**Glycine max LOC100805941 4-hydroxy-3-methylbut-2-enyl diphosphate reductase**

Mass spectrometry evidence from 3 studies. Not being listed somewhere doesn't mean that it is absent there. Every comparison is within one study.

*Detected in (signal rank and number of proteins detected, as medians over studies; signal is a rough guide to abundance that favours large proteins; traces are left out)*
• leaf — no. 590 of 4500 (2 studies, 400 to 780)
• root — no. 2000 of 5500 (1 study)

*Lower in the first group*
• flooding (2 days) vs non-flooded, in wild type — roots including hypocotyl of 4-day-old soybean seedlings, cultivar Enrei — 1.7-fold (n=3)